**Arabidopsis thaliana At5g27390 – PsbP C-terminal domain-containing protein**

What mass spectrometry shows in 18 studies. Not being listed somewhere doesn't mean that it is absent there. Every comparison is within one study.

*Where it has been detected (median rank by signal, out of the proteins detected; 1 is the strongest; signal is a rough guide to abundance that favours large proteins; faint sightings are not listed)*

- leaf — rank 1700 of 3100 (5 studies, 1300 to 2900)
- rosette — rank 1500 of 2500 (1 study)
- seedling — rank 2200 of 4700 (7 studies, 1100 to 4300)
- whole plant — rank 3000 of 6500 (3 studies, 1500 to 3900)

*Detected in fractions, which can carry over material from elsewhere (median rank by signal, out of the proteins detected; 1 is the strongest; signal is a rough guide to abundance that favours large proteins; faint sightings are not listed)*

- shoot, thylakoids — rank 400 of 2600 (1 study)

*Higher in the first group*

- 72 h white light vs 0 h (etiolated) [whole seedlings of Arabidopsis thaliana Col-0 grown 3 days in the dark]: 4-fold (n=3)
- 96 h white light vs 0 h (etiolated) [whole seedlings of Arabidopsis thaliana Col-0 grown 3 days in the dark]: 3.9-fold (n=3)

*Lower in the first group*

- var1-1 mutant vs wild type, under cold stress at 12 °C [whole Arabidopsis thaliana plants]: quantified only in WT cold (n=3)
- proUBQ10::sfGFP-MfnG (OMY-producing) vs wild type [shoots of 14-day-old Arabidopsis thaliana seedlings grown on MS Gelzan plates]: 1.6-fold (n=3)
- nitrogen starvation vs control with nitrogen [Arabidopsis thaliana Col-0 plants]: 1.7-fold (n=4)
- nitrogen starvation vs control with nitrogen, in atg5 knockout [Arabidopsis thaliana plants]: 1.9-fold (n=4)
- nitrogen starvation vs control with nitrogen, in atg7 knockout [Arabidopsis thaliana plants]: 1.9-fold (n=4)
- nitrogen starvation vs control with nitrogen, in atg8 nine-gene mutant [Arabidopsis thaliana plants]: 2.2-fold (n=4)